## SAUSA300_2620 UPF0312 protein SAUSA300_2620 in Staphylococcus aureus

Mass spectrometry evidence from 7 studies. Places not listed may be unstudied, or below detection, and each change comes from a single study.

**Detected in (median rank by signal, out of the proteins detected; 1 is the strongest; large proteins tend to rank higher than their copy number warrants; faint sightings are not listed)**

• cultured cells | no. 440 of 1400 (7 studies, 220 to 530)

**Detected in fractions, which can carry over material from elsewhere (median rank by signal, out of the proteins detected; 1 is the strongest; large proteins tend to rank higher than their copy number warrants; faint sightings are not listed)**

• cultured cells, culture medium | no. 310 of 1400 (1 study)

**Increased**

• 6 h vs 3 h of growth — cells of Staphylococcus aureus USA300 LAC grown in TSB — 1.6-fold (n=4)
• 16 h vs 3 h of growth — cells of Staphylococcus aureus USA300 LAC grown in TSB — 3.5-fold (n=4)
• growth in milk vs growth on bovine serum — Staphylococcus aureus JE2 (MRSA) cultures grown on agar — 1.5-fold (n=5)

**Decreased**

• cefazolin (16 µg/mL) vs untreated — Staphylococcus aureus USA300 JE2 cultures in BHI broth — 5.8-fold (n=3)